Title: TXLNG (Gamma-taxilin) in Homo sapiens [Q9NUQ3] (entries 1 to 287 of 575)

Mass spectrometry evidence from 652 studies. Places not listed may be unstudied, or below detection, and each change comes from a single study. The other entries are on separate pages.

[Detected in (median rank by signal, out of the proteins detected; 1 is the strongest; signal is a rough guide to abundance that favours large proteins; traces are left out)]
  1321N1 cells [#820 of 11000 (1 study)]
  SCaBER cells [#590 of 5400 (1 study)]
  stem cell-derived cerebral organoids [#600 of 5600 (1 study)]
  melanoma tumor [#470 of 2700 (1 study)]
  GSC456 glioblastoma stem cells [#940 of 7000 (1 study)]
  SK-MEL-2 cells [#970 of 6600 (1 study)]
  RKO cells [#970 of 5200 (9 studies, middle half 840 to 1400)]
  RC-K8 cells [#1200 of 7800 (1 study)]
  MCF7 and T47D cells [#1200 of 7400 (1 study)]
  HCT-15 cells [#1100 of 5900 (2 studies, 610 to 1500)]
  Mast97 cells [#1400 of 8700 (1 study)]
  Flp-In T-REx 293 cells [#1400 of 8300 (1 study)]
  blastocyst [#1200 of 5800 (1 study)]
  naive pluripotent stem cells [#1000 of 4300 (1 study)]
  MAST109 cells [#1500 of 8700 (1 study)]
  H9 embryonic stem cells [#1100 of 4600 (1 study)]
  germinal vesicle oocytes [#1300 of 6000 (1 study)]
  renal proximal tubular epithelial cells (Homo sapiens with BK polyomavirus) [#1400 of 7500 (1 study)]
  embryonic stem cells [#1400 of 7100 (6 studies, 820 to 2300)]
  ovarian clear cell carcinoma cells [#1300 of 6100 (1 study)]
  renal proximal tubular epithelial cells [#1500 of 7500 (1 study)]
  KCNR cells [#1600 of 8700 (1 study)]
  2-cell embryo [#1400 of 6100 (1 study)]
  293T cells (Homo sapiens with Severe acute respiratory syndrome coronavirus 2) [#1600 of 7600 (1 study)]
  neuroblastoma cells [#710 of 1600 (1 study)]
  PSN1 cells [#1800 of 8900 (1 study)]
  A549 cells (Homo sapiens with Simian adenovirus Y25 with Severe acute respiratory syndrome coronavirus 2) [#1500 of 6400 (1 study)]
  soleus muscle [#1500 of 5800 (1 study)]
  urothelial cells (Homo sapiens with BK polyomavirus) [#1700 of 7500 (1 study)]
  A549-ACE2 cells (Homo sapiens with Severe acute respiratory syndrome coronavirus 2) [#1500 of 5700 (3 studies, 800 to 3600)]
  A549-ACE2 cells [#1500 of 5700 (3 studies, 960 to 3500)]
  trophectoderm-like cells [#1800 of 8600 (1 study)]
  stem cell-derived islets [#1400 of 4700 (1 study)]
  urothelial cells [#1700 of 7500 (1 study)]
  VL-17A cells [#1600 of 6100 (1 study)]
  NT2-D1 cells [#1400 of 4800 (1 study)]
  induced pluripotent stem cells [#1700 of 7200 (17 studies, middle half 1200 to 1900)]
  U1 cells (Homo sapiens with Human immunodeficiency virus 1) [#1600 of 6400 (1 study)]
  cultured breast cell line [#1700 of 6900 (1 study)]
  MFM223 and MDA-MB-231 cells [#1700 of 6900 (1 study)]
  iPSC-derived cardiomyocytes [#1700 of 6500 (3 studies, 1500 to 3800)]
  SW620 cells [#1700 of 6500 (5 studies, 840 to 2300)]
  OCI cells [#1100 of 2900 (1 study)]
  OECM-1 cells [#1700 of 6700 (1 study)]
  LM2 cells [#1800 of 7400 (1 study)]
  SW480 cells [#1700 of 6700 (8 studies, middle half 1400 to 2200)]
  NCI-H929 cells [#2000 of 8500 (1 study)]
  SET-2 cells [#1600 of 5900 (1 study)]
  C-28/I2 cells [#1300 of 3800 (1 study)]
  HEK293 cells [#1700 of 6000 (45 studies, middle half 1300 to 2000)]
  lymphoma cell lines [#2100 of 9100 (1 study)]
  H460 cells [#1700 of 6500 (1 study)]
  cancer cell lines [#1800 of 6900 (2 studies, 1500 to 2100)]
  T-ALL cells [#1900 of 7500 (1 study)]
  A2780 cells [#1900 of 7300 (3 studies, 1400 to 1900)]
  T-REx-293 cells [#1800 of 7100 (2 studies, 1100 to 2600)]
  LNCaP AI cells [#1800 of 6700 (1 study)]
  A549-hACE2 cells (Homo sapiens with Severe acute respiratory syndrome coronavirus 2) [#1900 of 6700 (1 study)]
  293T cells [#1700 of 5400 (2 studies, 1600 to 1700)]
  KBM-7 cells [#2000 of 7500 (1 study)]
  GP2d cells [#1800 of 6200 (1 study)]
  mammary xenograft tumor (Homo sapiens with Mus musculus) [#2100 of 8100 (1 study)]
  Merkel cell carcinoma xenograft tumor (Homo sapiens with Mus musculus) [#2400 of 11000 (1 study)]
  MOLT-4 cells [#1700 of 5600 (2 studies, 1200 to 2200)]
  HEK293 Flp-In cells [#2200 of 8400 (1 study)]
  A549-hACE2 cells [#1900 of 6700 (1 study)]
  HEK293T cells [#1700 of 5400 (44 studies, middle half 1500 to 2100)]
  SW1990 cells [#2000 of 7000 (1 study)]
  MIA PaCa-2 cells [#1800 of 6100 (9 studies, middle half 1500 to 2300)]
  KM12L4a cells [#1800 of 5600 (1 study)]
  Flp-In 293 cells [#2100 of 7700 (1 study)]
  luminal progenitor cells [#1800 of 5800 (1 study)]
  NCI-H1568 cells [#2100 of 7200 (1 study)]
  U937 cells [#1800 of 5400 (6 studies, 1500 to 2400)]
  embryoid bodies [#2100 of 7200 (1 study)]
  HAP1 cells [#2100 of 7100 (11 studies, middle half 1700 to 2200)]
  Huh7 cells (Homo sapiens with MERS coronavirus) [#2000 of 6900 (1 study)]
  SU-DIPGXIII cells [#1300 of 2600 (1 study)]
  ES-2 cells [#1700 of 4800 (1 study)]
  mesangial cells [#2100 of 6800 (1 study)]
  RS4;11 cells [#1900 of 5800 (1 study)]
  iPSC-derived cardiomyocyte differentiation culture [#1700 of 4400 (1 study)]
  JJN-3 cells [#2300 of 8400 (1 study)]
  cervical squamous cell carcinoma cells [#2000 of 6300 (1 study)]
  LS1034 cells [#2200 of 7900 (1 study)]
  Jurkat cells [#2000 of 6300 (16 studies, middle half 1800 to 2900)]
  OCI-Ly1 cells [#2300 of 7900 (1 study)]
  double-positive cells [#1900 of 5800 (1 study)]
  neurons [#1900 of 5800 (1 study)]
  cultured cancer cells [#2400 of 8300 (1 study)]
  SNU-C5 cells (Homo sapiens with Escherichia coli) [#2500 of 9100 (1 study)]
  HEK293T cells (Homo sapiens with Severe acute respiratory syndrome coronavirus 2) [#1900 of 5200 (1 study)]
  giant cell tumor of bone cells [#2200 of 7000 (1 study)]
  HaCaT cells (Homo sapiens with Human alphaherpesvirus 1) [#2000 of 5800 (1 study)]
  imBMEP-A cells [#1600 of 3500 (1 study)]
  SD-1 cells [#2000 of 5700 (1 study)]
  IGROV1 cells [#1900 of 5200 (1 study)]
  OV81.2 cells [#2200 of 7200 (1 study)]
  OVCAR-8 cells [#2100 of 6300 (2 studies, 1300 to 2900)]
  T47D cells [#2000 of 5600 (5 studies, 2000 to 2300)]
  SNU-C5 cells [#2400 of 8000 (1 study)]
  iPSC-derived neural cells [#2400 of 8300 (1 study)]
  iPSC-derived retinal pigment epithelium [#2300 of 7600 (1 study)]
  RPMI-8226 cells [#2100 of 6200 (2 studies, 1600 to 2700)]
  A431 cells [#2400 of 8000 (2 studies, 2200 to 2600)]
  H1299 cells [#2400 of 7500 (2 studies, 1700 to 3000)]
  UT-7 cells [#2100 of 5900 (1 study)]
  HCT116 cells [#2100 of 5900 (26 studies, middle half 1800 to 2600)]
  Huh7 cells (Homo sapiens with Severe acute respiratory syndrome coronavirus 2) [#2100 of 5900 (2 studies, 2000 to 2200)]
  iPSC-derived neuronal cells [#2400 of 7600 (1 study)]
  osteosarcoma cells [#2300 of 7100 (1 study)]
  SIG-M5 cells [#2100 of 5800 (1 study)]
  Huh7 cells [#2400 of 7500 (8 studies, middle half 2200 to 3000)]
  JeKo-1 cells [#2100 of 5500 (1 study)]
  hematopoietic stem cells [#1600 of 3500 (1 study)]
  NALM-6 cells [#2500 of 8100 (1 study)]
  MNT-1 cells [#2100 of 5800 (2 studies, 1900 to 2400)]
  CHME3 cells [#1700 of 3800 (1 study)]
  HBEC3-KT cells [#1900 of 4600 (1 study)]
  MDA-MB-231 cells [#2200 of 5900 (19 studies, middle half 1800 to 2500)]
  pluripotent stem cells [#2100 of 5600 (1 study)]
  OCI-AML2 cells [#2100 of 5200 (2 studies, 1800 to 2300)]
  hTERT RPE-1 cells [#2400 of 7100 (3 studies, 2200 to 2400)]
  H1792 cells [#1500 of 2900 (1 study)]
  A375 cells [#2200 of 6000 (12 studies, middle half 1900 to 2600)]
  MEL202 R625G-DEG cells [#2600 of 7900 (1 study)]
  neural progenitor cells [#2500 of 7300 (3 studies, 2200 to 3200)]
  melanoma cells [#2500 of 7400 (1 study)]
  MCF10A cells [#2400 of 6800 (6 studies, 1600 to 3200)]
  KM12SM cells [#2400 of 6700 (1 study)]
  Calu-3 cells (Homo sapiens with Severe acute respiratory syndrome coronavirus 2) [#2500 of 7400 (3 studies, 2400 to 3100)]
  SNU-423 cells [#2400 of 6600 (1 study)]
  colorectal cancer organoids [#2400 of 6300 (2 studies, 1700 to 3000)]
  SKM-1 cells [#2300 of 6000 (1 study)]
  KM12C cells [#2400 of 6800 (1 study)]
  MCF-7 cells [#2400 of 6500 (18 studies, middle half 2100 to 2800)]
  KM12 cells [#2200 of 5500 (2 studies, 1700 to 2700)]
  telencephalic organoids [#2300 of 5900 (1 study)]
  SK-MEL-147 cells [#2700 of 8000 (1 study)]
  LM3 cells [#2200 of 5300 (1 study)]
  D283 Med cells [#2900 of 9600 (1 study)]
  retinal pigment epithelium [#2500 of 7100 (1 study)]
  iPS cells [#2000 of 4300 (3 studies, 1800 to 2000)]
  Huh7 xenograft tumor (Homo sapiens with Mus musculus) [#2000 of 4400 (1 study)]
  brain organoids (Homo sapiens with Oropouche virus) [#2200 of 5200 (1 study)]
  hepatocytes [#2200 of 5100 (1 study)]
  KG-1 cells [#2400 of 6000 (1 study)]
  Ewing sarcoma cells [#2600 of 7300 (1 study)]
  SW480 and SW620 cells [#1800 of 3700 (1 study)]
  NB4 cells [#2400 of 6000 (1 study)]
  cerebral organoids [#2500 of 6500 (6 studies, 1800 to 4900)]
  NBL-S cells [#1900 of 3900 (1 study)]
  SUM159PT cells [#2300 of 5600 (5 studies, 850 to 2600)]
  MelJuSo cells [#2500 of 6700 (1 study)]
  Huh7 cells (Homo sapiens with SARS coronavirus) [#2500 of 6500 (1 study)]
  SK-MEL-28 cells [#3200 of 11000 (1 study)]
  HPDE cells [#1600 of 2500 (1 study)]
  C3A cells [#1800 of 3400 (1 study)]
  HEL92.1.7 cells [#2400 of 5800 (1 study)]
  Panc 10.05 cells [#2300 of 5500 (1 study)]
  K562 cells [#2500 of 6200 (20 studies, middle half 2100 to 2800)]
  HMy2.C1R cells [#2800 of 7700 (1 study)]
  mammary epithelial and breast cancer cell lines [#2100 of 4300 (1 study)]
  OCI-AML3 cells [#2100 of 4300 (3 studies, 390 to 2700)]
  LS180 cells [#3300 of 11000 (1 study)]
  HT-29 cells [#2800 of 7500 (5 studies, 900 to 3200)]
  tumor [#2500 of 6200 (1 study)]
  hESC-derived organoids [#2700 of 7200 (1 study)]
  BT-549 cells [#2700 of 7000 (3 studies, 2400 to 2900)]
  colon cancer cells [#2500 of 6100 (1 study)]
  HD-MB03 cells [#2100 of 4300 (2 studies)]
  MD55A3 cells [#2800 of 7700 (1 study)]
  bone marrow plasma cells [#2500 of 5900 (1 study)]
  SK-N-BE(2) cells (Homo sapiens with Human alphaherpesvirus 3) [#2400 of 5600 (1 study)]
  Mono-Mac-6 cells [#2500 of 6000 (1 study)]
  UM-UC-3 cells [#2300 of 5200 (1 study)]
  WM-266-4 cells [#1600 of 2500 (1 study)]
  GAMG cells [#2700 of 7000 (2 studies, 2300 to 3200)]
  TEX cells [#2700 of 6800 (1 study)]
  tumor pericytes [#2400 of 5600 (1 study)]
  Expi293F cells [#1900 of 3400 (1 study)]
  HepG2 cells [#2900 of 7800 (12 studies, middle half 2700 to 3800)]
  BT-20 cells [#3000 of 8100 (1 study)]
  BT-474 cells [#2500 of 5800 (4 studies, 1900 to 3400)]
  SK-N-SH cells (Homo sapiens with Severe acute respiratory syndrome coronavirus 2) [#2200 of 4600 (1 study)]
  COR-L24 cells [#3000 of 8500 (1 study)]
  MDA-MB-468 cells [#2600 of 6200 (4 studies, 2100 to 2900)]
  MM6 cells [#2600 of 5900 (1 study)]
  HL-60 cells [#2500 of 5700 (3 studies, 2200 to 2700)]
  RD cells (Homo sapiens with Enterovirus A71) [#1700 of 2600 (1 study)]
  A431/CCKBR cells [#2000 of 3500 (1 study)]
  PLB-985 cells [#2600 of 5900 (1 study)]
  PL-21 cells [#2500 of 5700 (1 study)]
  SH-SY5Y cells [#2900 of 7500 (12 studies, middle half 2500 to 3400)]
  SU.86.86 cells [#3000 of 7900 (1 study)]
  SK-N-BE(2) cells [#2700 of 6600 (2 studies, 2700 to 2800)]
  NLF cells [#2000 of 3600 (1 study)]
  ABC-1 cells [#1900 of 3300 (1 study)]
  AMO-1 cells [#2100 of 3900 (2 studies, 1200 to 3100)]
  Ramos cells [#2500 of 5500 (4 studies, 2300 to 2800)]
  keratinocytes [#2300 of 4600 (2 studies, 1700 to 2900)]
  induced neurons [#3000 of 7600 (3 studies, 1400 to 3600)]
  Calu-3 cells [#2900 of 7400 (2 studies, 2800 to 3000)]
  T cells [#2200 of 4200 (2 studies, 2100 to 2300)]
  1BR3-hTERT cells [#2900 of 7400 (1 study)]
  NB1 cells [#3100 of 8300 (2 studies, 2700 to 3500)]
  OCI-AML5 cells [#2700 of 5900 (1 study)]
  ChiPS4 cells [#2100 of 3900 (1 study)]
  dental pulp stem cells [#2300 of 4400 (1 study)]
  BLM cells [#3100 of 7700 (1 study)]
  Hep3B2.1-7 cells [#2800 of 6600 (1 study)]
  gastric cancer cell lines [#3000 of 7500 (1 study)]
  PC-3 cells [#2900 of 6900 (7 studies, 2600 to 3900)]
  A549 cells [#2900 of 6900 (19 studies, middle half 2600 to 3600)]
  A549 cells (Homo sapiens with Human adenovirus C serotype 5) [#2600 of 5600 (1 study)]
  pancreatic cancer cells [#3000 of 7000 (2 studies, 2900 to 3000)]
  iPSC-derived cortical neurons [#2600 of 5500 (2 studies, 2500 to 2700)]
  KYSE-270 cells [#3200 of 8300 (1 study)]
  JHOC-5 cells [#2900 of 6900 (2 studies, 2000 to 3900)]
  SCC13 cells [#2300 of 4400 (1 study)]
  trophoblast stem cells [#2600 of 5200 (2 studies, 2000 to 3200)]
  Ewing sarcoma xenograft tumors (Homo sapiens with Mus musculus) [#2700 of 5600 (1 study)]
  A-498 cells [#3100 of 7400 (1 study)]
  SKOV3-IP1 cells [#2800 of 6300 (1 study)]
  Caco-2 cells (Homo sapiens with Severe acute respiratory syndrome coronavirus 2) [#2500 of 5100 (4 studies, 2000 to 3100)]
  NCI-H1975 cells [#3200 of 7900 (1 study)]
  SEM cells [#3300 of 8100 (1 study)]
  EOL-1 cells [#2800 of 5900 (1 study)]
  A549 cells (Homo sapiens with Influenza A virus) [#3100 of 7100 (4 studies, 2200 to 4100)]
  ME-1 cells [#2800 of 5800 (1 study)]
  Caco-2 cells [#2400 of 4500 (3 studies, 1900 to 3100)]
  Huh1 cells [#2800 of 5900 (2 studies, 2500 to 3100)]
  bone marrow mesenchymal stem cells [#3100 of 7100 (1 study)]
  MDA-MB-231-LM2 cells [#2700 of 5600 (1 study)]
  MV4-11 cells [#3000 of 6700 (5 studies, 2400 to 4200)]
  KG-1a cells [#2800 of 6000 (1 study)]
  HPB-ALL cells [#2100 of 3200 (1 study)]
  HLE-B3 cells [#2500 of 4600 (1 study)]
  intestinal epithelial cell monolayers [#2700 of 5500 (1 study)]
  HaCaT cells [#3400 of 8400 (3 studies, 2000 to 3800)]
  WaGa cells (Homo sapiens with Merkel cell polyomavirus) [#2300 of 4000 (1 study)]
  midbrain organoids [#3000 of 6300 (1 study)]
  DAOY cells [#3100 of 7000 (1 study)]
  MKL-1 cells (Homo sapiens with Merkel cell polyomavirus) [#2300 of 3900 (1 study)]
  MOLM-13 cells [#3300 of 7600 (2 studies, 3100 to 3400)]
  THP-1 cells [#2900 of 6100 (6 studies, 2000 to 4100)]
  KMS-34 cells [#2600 of 4700 (1 study)]
  2102Ep cells [#2100 of 3200 (1 study)]
  HK-2 cells (Homo sapiens with Severe acute respiratory syndrome coronavirus 2) [#2500 of 4300 (1 study)]
  CCRF-CEM cells [#2300 of 3600 (1 study)]
  Ishikawa cells [#3100 of 6800 (1 study)]
  HT-1080 cells [#3400 of 8200 (3 studies, 2900 to 3600)]
  BE(2)-C cells [#2800 of 5400 (2 studies, 1900 to 3700)]
  BJ-5ta cells [#3000 of 6400 (1 study)]
  Kasumi-1 cells [#2500 of 4500 (3 studies, 1300 to 3000)]
  SK-N-BE(2)-C cells [#2600 of 4700 (1 study)]
  U251 cells [#3100 of 6600 (2 studies, 2900 to 3300)]
  SK-BR-3 cells [#2900 of 5700 (2 studies, 2600 to 3100)]
  DLD-1 cells [#2900 of 5600 (6 studies, 1200 to 3800)]
  KARPAS-45 cells [#2200 of 3400 (1 study)]
  PEO1 cells [#3000 of 6300 (1 study)]
  Hs 578T cells [#2900 of 5600 (2 studies, 2500 to 3300)]
  U2OS cells [#3300 of 7500 (8 studies, middle half 3000 to 3700)]
  SW1463 cells [#3600 of 8600 (1 study)]
  pericytes (Homo sapiens with Severe acute respiratory syndrome coronavirus 2) [#3100 of 6500 (1 study)]
  PEER cells [#2300 of 3400 (1 study)]
  HEL cells [#2900 of 5500 (1 study)]
  glioblastoma stem cells [#2300 of 3400 (1 study)]
  A549 cells (Homo sapiens with Severe acute respiratory syndrome coronavirus 2) [#2600 of 4500 (3 studies, 960 to 2800)]
  OVSAHO cells [#2800 of 5000 (1 study)]
  OE33 cells [#2900 of 5500 (1 study)]
  K029A cells [#3200 of 6600 (1 study)]
  MM.1S cells [#3000 of 5900 (7 studies, 1400 to 3500)]
  NIH:OVCAR-3 cells [#2800 of 4900 (1 study)]
  pericytes (Homo sapiens with Human immunodeficiency virus 1 with Severe acute respiratory syndrome coronavirus 2) [#3200 of 6500 (1 study)]
  NCI-H292 cells [#3100 of 6000 (1 study)]
  OPM-2 cells [#3600 of 8100 (1 study)]
  AGS cells [#2900 of 5300 (3 studies, 2200 to 3000)]
  Panc-1 cells [#3300 of 6600 (5 studies, 2800 to 3800)]
  VCaP cells [#3400 of 7100 (1 study)]
  foreskin fibroblasts [#3400 of 7200 (1 study)]
  A1847 cells [#2700 of 4400 (1 study)]
  AC16 cells (Homo sapiens with Severe acute respiratory syndrome coronavirus 2) [#2700 of 4400 (1 study)]
  liver [#3300 of 6600 (4 studies, 440 to 4300)]
  HFFF-TERT fibroblasts (Homo sapiens with human cytomegalovirus) [#3500 of 7300 (1 study)]
  cultured adipocytes [#3200 of 6000 (1 study)]
  HPNE cells [#2900 of 4900 (1 study)]